Lysine-rich membrane-associated PHISTb protein (PF3D7_0532400) in Plasmodium falciparum

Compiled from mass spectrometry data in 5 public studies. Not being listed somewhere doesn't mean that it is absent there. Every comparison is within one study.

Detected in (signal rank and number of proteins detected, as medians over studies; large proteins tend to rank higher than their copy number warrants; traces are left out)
- gametocytes; rank 320 of 4300 (1 study)
- cultured cells (Plasmodium falciparum with Homo sapiens); rank 450 of 2500 (1 study)
- cultured cells; rank 600 of 3800 (2 studies, 420 to 780)
- asexual blood stage (Plasmodium falciparum with Homo sapiens); rank 930 of 5900 (1 study)

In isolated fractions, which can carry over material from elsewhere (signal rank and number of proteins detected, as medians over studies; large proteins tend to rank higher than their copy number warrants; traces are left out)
- gametocytes, 35-45% sucrose fraction; rank 180 of 1700 (1 study)